Schizosaccharomyces pombe SPCC962.01 Uncharacterized protein C962.01

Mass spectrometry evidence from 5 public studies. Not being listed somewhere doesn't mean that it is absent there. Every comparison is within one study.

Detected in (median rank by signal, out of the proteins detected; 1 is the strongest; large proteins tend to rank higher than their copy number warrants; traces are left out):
cultured cells	rank 630 of 1800 (4 studies, 500 to 840)

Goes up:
Schizosaccharomyces pombe whole-cell lysates; phosphate-free medium for 4 h vs before starvation: 1.5×
Schizosaccharomyces pombe whole-cell lysates; phosphate-free medium for 8 h vs before starvation: 2×
Schizosaccharomyces pombe whole-cell lysates; phosphate-free medium for 12 h vs before starvation: 2.2×
Schizosaccharomyces pombe whole-cell lysates; phosphate-free medium for 24 h vs before starvation: 2.4×